ARID1A interaction partners in etoposide-treated human MCF7 breast cancer cells

FLAG-tagged ARID1A was expressed in MCF7 cells, an estrogen-receptor-positive human breast cancer line, and the cells were treated with the DNA-damaging topoisomerase II poison etoposide. Partners were purified on anti-FLAG beads and compared with purifications from cells without a tagged bait. ARID1A is a DNA-binding subunit of the canonical SWI/SNF (BAF) chromatin-remodelling complex and is frequently mutated in cancer.

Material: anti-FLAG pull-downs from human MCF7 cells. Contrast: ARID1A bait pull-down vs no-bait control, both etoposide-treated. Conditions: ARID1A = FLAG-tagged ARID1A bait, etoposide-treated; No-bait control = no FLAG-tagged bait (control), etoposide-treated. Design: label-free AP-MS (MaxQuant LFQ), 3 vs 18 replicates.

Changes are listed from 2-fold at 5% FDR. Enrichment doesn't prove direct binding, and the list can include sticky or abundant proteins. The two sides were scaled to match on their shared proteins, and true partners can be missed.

Of 737 proteins tested, 7 were enriched.

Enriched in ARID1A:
* ARID1A AT-rich interactive domain-containing protein 1A | 530x, 3/3 agree
* SMARCC2 SWI/SNF complex subunit SMARCC2 | 400x, 3/3 agree
* SMARCD2 SWI/SNF-related matrix-associated actin-dependent regulator of chromatin subfamily D member 2 | 210x, 3/3 agree
* ACTL6A Actin-like protein 6A | 64x, 3/3 agree
* SMARCC1 SWI/SNF complex subunit SMARCC1 | 56x, 3/3 agree
* DPF2 Zinc finger protein ubi-d4 | 48x, 3/3 agree
* SMARCB1 SWI/SNF-related matrix-associated actin-dependent regulator of chromatin subfamily B member 1 | 31x, 3/3 agree

The enriched partners are BAF subunits: SMARCC1, SMARCC2, SMARCD2, ACTL6A, SMARCB1 and DPF2. DPF2, like ARID1A, is specific to the canonical BAF form of the complex.